== RNA helicase (LOC100781743), Glycine max ==

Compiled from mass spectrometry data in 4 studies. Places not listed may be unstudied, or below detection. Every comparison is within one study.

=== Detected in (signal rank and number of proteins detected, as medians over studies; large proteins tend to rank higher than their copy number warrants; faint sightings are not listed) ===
- seed	rank 710 of 3500 (1 study)
- radicle	rank 760 of 3100 (1 study)
- root	rank 1200 of 5500 (1 study)
- leaf	rank 1400 of 7200 (1 study)